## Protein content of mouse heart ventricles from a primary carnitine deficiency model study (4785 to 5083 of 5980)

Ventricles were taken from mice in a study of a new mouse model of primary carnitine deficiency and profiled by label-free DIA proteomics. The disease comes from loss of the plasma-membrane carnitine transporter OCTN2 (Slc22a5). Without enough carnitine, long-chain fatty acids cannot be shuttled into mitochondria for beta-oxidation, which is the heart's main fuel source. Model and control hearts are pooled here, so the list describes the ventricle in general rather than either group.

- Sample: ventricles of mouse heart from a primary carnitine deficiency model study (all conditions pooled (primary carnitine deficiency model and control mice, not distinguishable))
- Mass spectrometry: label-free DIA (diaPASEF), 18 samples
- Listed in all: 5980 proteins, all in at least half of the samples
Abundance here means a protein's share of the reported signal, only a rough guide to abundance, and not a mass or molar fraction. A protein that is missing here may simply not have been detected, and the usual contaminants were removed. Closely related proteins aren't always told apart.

| gene | protein name | amount (ppm) |
| --- | --- | --- |
| Plekha5 | Pleckstrin homology domain-containing, family A member 5 | 7.9 |
| Igfbp5 | Insulin-like growth factor-binding protein 5 | 7.9 |
| Spen | Msx2-interacting protein | 7.8 |
| Mtrex | Exosome RNA helicase MTR4 | 7.8 |
| Xrcc6 | X-ray repair cross-complementing protein 6 | 7.8 |
| Trub2 | Pseudouridylate synthase TRUB2, mitochondrial | 7.8 |
| Cog4 | Conserved oligomeric Golgi complex subunit 4 | 7.8 |
| Mtmr1 | Phosphatidylinositol-3-phosphate phosphatase MTMR1 | 7.8 |
| Xrcc1 | DNA repair protein XRCC1 | 7.8 |
| Sulf2 | Extracellular sulfatase Sulf-2 | 7.8 |
| Fas | Tumor necrosis factor receptor superfamily member 6 | 7.8 |
| Shroom3 | Protein Shroom3 | 7.8 |
| Gtf2f1 | General transcription factor IIF subunit 1 | 7.8 |
| Atp2c1 | Calcium-transporting ATPase type 2C member 1 | 7.8 |
| Mcf2l | Guanine nucleotide exchange factor DBS | 7.8 |
| Pold1 | DNA polymerase delta catalytic subunit | 7.8 |
| Osgepl1 | tRNA N6-adenosine threonylcarbamoyltransferase, mitochondrial | 7.8 |
| Thbs3 | Thrombospondin-3 | 7.8 |
| Wwp1 | NEDD4-like E3 ubiquitin-protein ligase WWP1 | 7.8 |
| Col11a2 | Collagen alpha-2(XI) chain | 7.8 |
| C1ra | Complement C1r-A subcomponent | 7.8 |
| Pitpnm1 | Membrane-associated phosphatidylinositol transfer protein 1 | 7.8 |
| Ca8 | Carbonic anhydrase-related protein | 7.8 |
| Ganc | Neutral alpha-glucosidase C | 7.8 |
| Itsn2 | Intersectin-2 | 7.8 |
| Rab33b | Ras-related protein Rab-33B | 7.7 |
| Slc7a5 | Large neutral amino acids transporter small subunit 1 | 7.7 |
| Fhit | Bis(5'-adenosyl)-triphosphatase | 7.7 |
| Fbxo30 | F-box only protein 30 | 7.7 |
| Tmbim6 | Bax inhibitor 1 | 7.7 |
| Retreg3 | Reticulophagy regulator 3 | 7.7 |
| Parp9 | Protein mono-ADP-ribosyltransferase PARP9 | 7.7 |
| Cbfb | Core-binding factor subunit beta | 7.7 |
| Csnk2a2 | Casein kinase II subunit alpha' | 7.7 |
| Dtnbp1 | Dysbindin | 7.7 |
| Ighv14-1 | Immunoglobulin heavy variable 14-1 | 7.7 |
| Fbxl20 | F-box/LRR-repeat protein 20 | 7.7 |
| Cfdp1 | Craniofacial development protein 1 | 7.6 |
| Ikbkg | NF-kappa-B essential modulator | 7.6 |
| Usp25 | Ubiquitin carboxyl-terminal hydrolase 25 | 7.6 |
| Cyp51a1 | Lanosterol 14-alpha demethylase | 7.6 |
| Trmt2a | tRNA (uracil-5-)-methyltransferase homolog A | 7.6 |
| Polr2g | DNA-directed RNA polymerase II subunit RPB7 | 7.6 |
| Kcnj8 | ATP-sensitive inward rectifier potassium channel 8 | 7.6 |
| Gtf2f2 | General transcription factor IIF subunit 2 | 7.6 |
| Sh2b1 | SH2B adapter protein 1 | 7.6 |
| Arl6ip4 | ADP-ribosylation factor-like protein 6-interacting protein 4 | 7.6 |
| Scaf11 | SR-related CTD-associated factor 11 | 7.6 |
| Ctps2 | CTP synthase 2 | 7.6 |
| Syt1 | Synaptotagmin-1 | 7.6 |
| Dab2 | Disabled homolog 2 | 7.6 |
| Anapc7 | Anaphase-promoting complex subunit 7 | 7.6 |
| Pi4kb | Phosphatidylinositol 4-kinase beta | 7.6 |
| Rpap3 | RNA polymerase II-associated protein 3 | 7.6 |
| Prp4k | Serine/threonine-protein kinase PRP4 homolog | 7.6 |
| Prkce | Protein kinase C epsilon type | 7.6 |
| Gpr107 | Protein GPR107 | 7.6 |
| Sts | Steryl-sulfatase | 7.6 |
| Cpsf3 | Cleavage and polyadenylation specificity factor subunit 3 | 7.6 |
| Sphk2 | Sphingosine kinase 2 | 7.6 |
| Cdc40 | Pre-mRNA-processing factor 17 | 7.6 |
| Ext2 | Exostosin-2 | 7.6 |
| Large1 | Xylosyl- and glucuronyltransferase LARGE1 | 7.5 |
| Ighv6-6 | Immunoglobulin heavy variable 6-6 | 7.5 |
| Kank1 | KN motif and ankyrin repeat domains 1 | 7.5 |
| Man2a1 | Alpha-mannosidase 2 | 7.5 |
| Nfkb2 | Nuclear factor NF-kappa-B p100 subunit | 7.5 |
| Gtpbp6 | Putative GTP-binding protein 6 | 7.5 |
| Ptprg | Receptor-type tyrosine-protein phosphatase gamma | 7.5 |
| Znf22 | Zinc finger protein 22 | 7.5 |
| Zc3hc1 | Zinc finger C3HC-type protein 1 | 7.5 |
| Pafah2 | Platelet-activating factor acetylhydrolase 2, cytoplasmic | 7.5 |
| Ipo11 | Importin-11 | 7.5 |
| Wtap | Pre-mRNA-splicing regulator WTAP | 7.5 |
| Plekhm2 | Pleckstrin homology domain-containing family M member 2 | 7.5 |
| Gtpbp10 | GTP-binding protein 10 | 7.5 |
| Tdrkh | Tudor and KH domain-containing protein | 7.5 |
| Pyurf | Protein preY, mitochondrial | 7.5 |
| Ugt2b1 | UDP-glucuronosyltransferase | 7.5 |
| Me2 | NAD-dependent malic enzyme, mitochondrial | 7.5 |
| Itga9 | Integrin alpha-9 | 7.5 |
| Tor1aip2 | Torsin-1A-interacting protein 2 | 7.5 |
| Sparc | SPARC | 7.5 |
| Matn2 | Matrilin-2 | 7.5 |
| Erbin | Erbin | 7.5 |
| Ulk3 | Serine/threonine-protein kinase ULK3 | 7.5 |
| Scn4b | Sodium channel regulatory subunit beta-4 | 7.5 |
| Cog1 | Conserved oligomeric Golgi complex subunit 1 | 7.4 |
| Rchy1 | RING finger and CHY zinc finger domain-containing protein 1 | 7.4 |
| Yipf3 | Protein YIPF3 | 7.4 |
| Alkbh5 | RNA demethylase ALKBH5 | 7.4 |
| Rnf31 | E3 ubiquitin-protein ligase RNF31 | 7.4 |
| Rbm5 | RNA-binding protein 5 | 7.4 |
| Bin1 | Myc box-dependent-interacting protein 1 | 7.4 |
| Amdhd2 | N-acetylglucosamine-6-phosphate deacetylase | 7.4 |
| Ormdl1 | ORM1-like protein 1 | 7.4 |
| Rbm4 | RNA-binding protein 4 | 7.4 |
| Plekhh3 | Pleckstrin homology domain-containing family H member 3 | 7.4 |
| Lgals8 | Galectin-8 | 7.4 |
| Sdhaf3 | Succinate dehydrogenase assembly factor 3, mitochondrial | 7.4 |
| Vcpip1 | Deubiquitinating protein VCPIP1 | 7.4 |
| Ppip5k1 | Inositol hexakisphosphate and diphosphoinositol-pentakisphosphate kinase 1 | 7.4 |
| Fam151b | Protein FAM151B | 7.3 |
| Cers2 | Ceramide synthase 2 | 7.3 |
| Gnl3 | Guanine nucleotide-binding protein-like 3 | 7.3 |
| Arhgap26 | Rho GTPase-activating protein 26 | 7.3 |
| Mindy2 | Ubiquitin carboxyl-terminal hydrolase MINDY-2 | 7.3 |
| Mtmr2 | Phosphatidylinositol-3,5-bisphosphate 3-phosphatase MTMR2 | 7.3 |
| B3gat3 | Galactosylgalactosylxylosylprotein 3-beta-glucuronosyltransferase 3 | 7.3 |
| Acp2 | Lysosomal acid phosphatase | 7.3 |
| Abca8b | ABC-type organic anion transporter ABCA8B | 7.3 |
| Daglb | Diacylglycerol lipase-beta | 7.3 |
| Pelp1 | Proline-, glutamic acid- and leucine-rich protein 1 | 7.3 |
| Zyg11b | Protein zyg-11 homolog B | 7.3 |
| Ppm1j | Protein phosphatase 1J | 7.3 |
| Csnk1e | Casein kinase I isoform epsilon | 7.3 |
| Ptp4a3 | Protein tyrosine phosphatase type IVA 3 | 7.2 |
| Bloc1s4 | Biogenesis of lysosome-related organelles complex 1 subunit 4 | 7.2 |
| Ago1 | Protein argonaute-1 | 7.2 |
| Stambp | STAM-binding protein | 7.2 |
| App | Amyloid-beta precursor protein | 7.2 |
| Pde4d | 3',5'-cyclic-AMP phosphodiesterase 4D | 7.2 |
| Slc25a33 | Solute carrier family 25 member 33 | 7.2 |
| Scg2 | Secretogranin-2 | 7.2 |
| Mios | GATOR2 complex protein MIOS | 7.2 |
| Gde1 | Glycerophosphodiester phosphodiesterase 1 | 7.2 |
| Ssbp2 | Single-stranded DNA-binding protein 2 | 7.2 |
| Nop2 | 28S rRNA (cytosine-C(5))-methyltransferase | 7.2 |
| Nr3c1 | Glucocorticoid receptor | 7.2 |
| Ighv1-15 | Immunoglobulin heavy variable 1-15 | 7.2 |
| Reep3 | Receptor expression-enhancing protein 3 | 7.2 |
| Tsen15 | tRNA-splicing endonuclease subunit Sen15 | 7.2 |
| Tm9sf1 | Transmembrane 9 superfamily member 1 | 7.2 |
| Ncbp2 | Nuclear cap-binding protein subunit 2 | 7.1 |
| Mef2a | Myocyte-specific enhancer factor 2A | 7.1 |
| Polr2j | DNA-directed RNA polymerase II subunit RPB11 | 7.1 |
| Ccdc167 | Coiled-coil domain-containing protein 167 | 7.1 |
| Llgl1 | Lethal(2) giant larvae protein homolog 1 | 7.1 |
| Gemin5 | Gem-associated protein 5 | 7.1 |
| Slc25a32 | Solute carrier family 25 member 32 | 7.1 |
| Adam9 | Disintegrin and metalloproteinase domain-containing protein 9 | 7.1 |
| Cep68 | Centrosomal protein of 68 kDa | 7.1 |
| Gak | Cyclin-G-associated kinase | 7.1 |
| Dbn1 | Drebrin | 7.1 |
| Cstf3 | Cleavage stimulation factor subunit 3 | 7.1 |
| Zng1 | Zinc-regulated GTPase metalloprotein activator 1 | 7.1 |
| Inpp4a | Inositol polyphosphate-4-phosphatase type I A | 7.1 |
| Tbc1d13 | TBC1 domain family member 13 | 7.1 |
| Fam98c | Family with sequence similarity 98, member C | 7.1 |
| Thoc6 | THO complex subunit 6 homolog | 7.1 |
| Fam241b | Protein FAM241B | 7.1 |
| Prpf38a | Pre-mRNA-splicing factor 38A | 7.1 |
| Agfg2 | Arf-GAP domain and FG repeat-containing protein 2 | 7.1 |
| Mospd2 | Motile sperm domain-containing protein 2 | 7.1 |
| Eif2d | Eukaryotic translation initiation factor 2D | 7.1 |
| Ikbip | Inhibitor of nuclear factor kappa-B kinase-interacting protein | 7.1 |
| Ccpg1 | Cell cycle progression protein 1 | 7 |
| Creb1 | Cyclic AMP-responsive element-binding protein 1 | 7 |
| Pklr | Pyruvate kinase PKLR | 7 |
| Deptor | DEP domain-containing mTOR-interacting protein | 7 |
| Msto1 | Protein misato homolog 1 | 7 |
| Mib1 | E3 ubiquitin-protein ligase MIB1 | 7 |
| Brd4 | Bromodomain-containing protein 4 | 7 |
| Dab2ip | Disabled homolog 2-interacting protein | 7 |
| Atpsckmt | ATP synthase subunit C lysine N-methyltransferase | 7 |
| Stxbp6 | Syntaxin-binding protein 6 | 7 |
| Dnajc10 | DnaJ homolog subfamily C member 10 | 7 |
| Neu1 | Sialidase-1 | 7 |
| Urgcp | Up-regulator of cell proliferation | 7 |
| Idua | Alpha-L-iduronidase | 7 |
| Ampd2 | AMP deaminase 2 | 7 |
| Commd8 | COMM domain-containing protein 8 | 7 |
| C1qb | Complement C1q subcomponent subunit B | 7 |
| Washc2 | WASH complex subunit 2 | 7 |
| Lrrfip1 | Leucine-rich repeat flightless-interacting protein 1 | 7 |
| Mycbpap | MYCBP-associated protein | 7 |
| Gbp5 | Guanylate-binding protein 5 | 7 |
| Vrk3 | Serine/threonine-protein kinase VRK3 | 7 |
| Plxnb1 | Plexin-B1 | 7 |
| Ddx28 | Probable ATP-dependent RNA helicase DDX28 | 7 |
| Nup62 | Nuclear pore glycoprotein p62 | 6.9 |
| Rnf11 | RING finger protein 11 | 6.9 |
| Syn1 | Synapsin-1 | 6.9 |
| Igkv13-84 | Immunoglobulin kappa chain variable 13-84 | 6.9 |
| Itga3 | Integrin alpha-3 | 6.9 |
| Nfkb1 | Nuclear factor NF-kappa-B p105 subunit | 6.9 |
| Paf1 | RNA polymerase II-associated factor 1 homolog | 6.9 |
| Tpcn1 | Two pore calcium channel protein 1 | 6.9 |
| Papss1 | Bifunctional 3'-phosphoadenosine 5'-phosphosulfate synthase 1 | 6.9 |
| Bcas2 | Pre-mRNA-splicing factor SPF27 | 6.9 |
| Mxra7 | Matrix-remodeling-associated protein 7 | 6.9 |
| Tmem259 | Membralin | 6.9 |
| Nemf | Ribosome quality control complex subunit NEMF | 6.9 |
| Fmr1 | Fragile X messenger ribonucleoprotein 1 | 6.9 |
| Tmem161b | Transmembrane protein 161B | 6.9 |
| Snx8 | Sorting nexin-8 | 6.9 |
| Lsm14b | Protein LSM14 homolog B | 6.9 |
| Elmo2 | Engulfment and cell motility protein 2 | 6.9 |
| Zc3h4 | Zinc finger CCCH domain-containing protein 4 | 6.9 |
| Srsf11 | Serine and arginine-rich-splicing factor 11 | 6.9 |
| Man2b2 | Epididymis-specific alpha-mannosidase | 6.9 |
| Mcl1 | Induced myeloid leukemia cell differentiation protein Mcl-1 homolog | 6.9 |
| Ncdn | Neurochondrin | 6.8 |
| Nrf1 | Nuclear respiratory factor 1 | 6.8 |
| Ppm1e | Protein phosphatase 1E | 6.8 |
| Usp8 | Ubiquitin carboxyl-terminal hydrolase 8 | 6.8 |
| Cend1 | Cell cycle exit and neuronal differentiation protein 1 | 6.8 |
| Rbsn | Rabenosyn-5 | 6.8 |
| Dnajc1 | DnaJ homolog subfamily C member 1 | 6.8 |
| Trmt1l | tRNA (guanine(27)-N(2))-dimethyltransferase | 6.8 |
| Apbb2 | Amyloid beta precursor protein binding family B member 2 | 6.8 |
| Kcmf1 | E3 ubiquitin-protein ligase KCMF1 | 6.8 |
| Xk | Endoplasmic reticulum membrane adapter protein XK | 6.8 |
| Lgals3bp | Galectin-3-binding protein | 6.8 |
| Csf1r | Macrophage colony-stimulating factor 1 receptor | 6.8 |
| Nsun6 | tRNA (cytosine(72)-C(5))-methyltransferase NSUN6 | 6.8 |
| Noc3l | Nucleolar complex protein 3 homolog | 6.8 |
| Ankrd40 | Ankyrin repeat domain-containing protein 40 | 6.8 |
| Cemip2 | Cell surface hyaluronidase | 6.8 |
| Stx2 | Syntaxin-2 | 6.8 |
| Pex6 | Peroxisomal ATPase PEX6 | 6.8 |
| Ppfibp2 | Liprin-beta-2 | 6.8 |
| Rbm42 | RNA-binding protein 42 | 6.8 |
| Rgs10 | Regulator of G-protein signaling 10 | 6.8 |
| Gatad2a | Transcriptional repressor p66 alpha | 6.7 |
| Rnf213 | E3 ubiquitin-protein ligase RNF213 | 6.7 |
| Papola | Poly(A) polymerase alpha | 6.7 |
| Npy | Pro-neuropeptide Y | 6.7 |
| Hdac11 | Histone deacetylase 11 | 6.7 |
| Ube2b | Ubiquitin-conjugating enzyme E2 B | 6.7 |
| Cetn3 | Centrin-3 | 6.7 |
| Phgdh | D-3-phosphoglycerate dehydrogenase | 6.7 |
| Tnik | Traf2 and NCK-interacting protein kinase | 6.7 |
| Zc3h14 | Zinc finger CCCH domain-containing protein 14 | 6.7 |
| Cnot4 | CCR4-NOT transcription complex subunit 4 | 6.7 |
| Dstyk | Dual serine/threonine and tyrosine protein kinase | 6.7 |
| Gatd1 | Glutamine amidotransferase-like class 1 domain-containing protein 1 | 6.7 |
| S1pr1 | Sphingosine 1-phosphate receptor 1 | 6.7 |
| Galnt1 | Polypeptide N-acetylgalactosaminyltransferase 1 | 6.7 |
| Spp2 | Secreted phosphoprotein 24 | 6.7 |
| Syvn1 | E3 ubiquitin-protein ligase synoviolin | 6.7 |
| Aida | Axin interactor, dorsalization-associated protein | 6.7 |
| Tcn2 | Transcobalamin-2 | 6.6 |
| Iqsec1 | IQ motif and SEC7 domain-containing protein 1 | 6.6 |
| Knl1 | Outer kinetochore KNL1 complex subunit KNL1 | 6.6 |
| Fcn1 | Ficolin-1 | 6.6 |
| Kif16b | Kinesin-like protein KIF16B | 6.6 |
| Dpyd | Dihydropyrimidine dehydrogenase [NADP(+)] | 6.6 |
| Dnah3 | Dynein axonemal heavy chain 3 | 6.6 |
| Lig3 | DNA ligase 3 | 6.6 |
| Arl6 | ADP-ribosylation factor-like protein 6 | 6.6 |
| Ebna1bp2 | Probable rRNA-processing protein EBP2 | 6.6 |
| Ifit1 | Antiviral innate immune response effector IFIT1 | 6.6 |
| Atp6v0a2 | V-type proton ATPase 116 kDa subunit a 2 | 6.6 |
| Idi1 | Isopentenyl-diphosphate Delta-isomerase 1 | 6.6 |
| Eepd1 | Endonuclease/exonuclease/phosphatase family domain-containing protein 1 | 6.6 |
| Dgat1 | Diacylglycerol O-acyltransferase 1 | 6.6 |
| Gcc1 | GRIP and coiled-coil domain-containing protein 1 | 6.6 |
| Cmtm4 | CKLF-like MARVEL transmembrane domain-containing protein 4 | 6.6 |
| Dtx3l | E3 ubiquitin-protein ligase DTX3L | 6.6 |
| Gmeb2 | Glucocorticoid modulatory element-binding protein 2 | 6.6 |
| Washc1 | WASH complex subunit 1 | 6.6 |
| Ythdf2 | YTH domain-containing family protein 2 | 6.6 |
| Atg4b | Cysteine protease ATG4B | 6.6 |
| Anapc2 | Anaphase-promoting complex subunit 2 | 6.5 |
| Neu3 | Sialidase-3 | 6.5 |
| Il16 | Pro-interleukin-16 | 6.5 |
| Ostm1 | Osteopetrosis-associated transmembrane protein 1 | 6.5 |
| Mycbp2 | E3 ubiquitin-protein ligase MYCBP2 | 6.5 |
| Rhbdd1 | Rhomboid-related protein 4 | 6.5 |
| Kif2a | Kinesin-like protein KIF2A | 6.5 |
| Ppil3 | Peptidyl-prolyl cis-trans isomerase-like 3 | 6.5 |
| Clec1a | C-type lectin domain family 1 member A | 6.5 |
| Serpina10 | Protein Z-dependent protease inhibitor | 6.5 |
| Homer3 | Homer protein homolog 3 | 6.5 |
| Fbxw11 | F-box/WD repeat-containing protein 11 | 6.5 |
| Kxd1 | KxDL motif-containing protein 1 | 6.5 |
| Hpdl | 4-hydroxyphenylpyruvate dioxygenase-like protein | 6.5 |
| Sfr1 | Swi5-dependent recombination DNA repair protein 1 homolog | 6.5 |
| Rpap1 | RNA polymerase II-associated protein 1 | 6.5 |
| Wdr18 | WD repeat-containing protein 18 | 6.5 |
| Stx5 | Syntaxin-5 | 6.5 |
| Cpsf2 | Cleavage and polyadenylation specificity factor subunit 2 | 6.5 |
| Wwox | WW domain-containing oxidoreductase | 6.5 |
| Myom3 | Myomesin-3 | 6.5 |
| Ptpra | Receptor-type tyrosine-protein phosphatase alpha | 6.5 |
| Mthfsl | 5-formyltetrahydrofolate cyclo-ligase | 6.4 |
| Sestd1 | SEC14 domain and spectrin repeat-containing protein 1 | 6.4 |
| Cog3 | Conserved oligomeric Golgi complex subunit 3 | 6.4 |
| Ppp1r18 | Phostensin | 6.4 |
| Wdr11 | WD repeat-containing protein 11 | 6.4 |
| Erlec1 | Endoplasmic reticulum lectin 1 | 6.4 |
| Tbl1x | F-box-like/WD repeat-containing protein TBL1X | 6.4 |
| Adgrl2 | Adhesion G protein-coupled receptor L2 | 6.4 |
| Fam120b | Constitutive coactivator of peroxisome proliferator-activated receptor gamma | 6.4 |
| IntS13 | Integrator complex subunit 13 | 6.4 |
| Cstf1 | Cleavage stimulation factor subunit 1 | 6.4 |
| Dmxl1 | DmX-like protein 1 | 6.4 |
| Syp | Synaptophysin | 6.4 |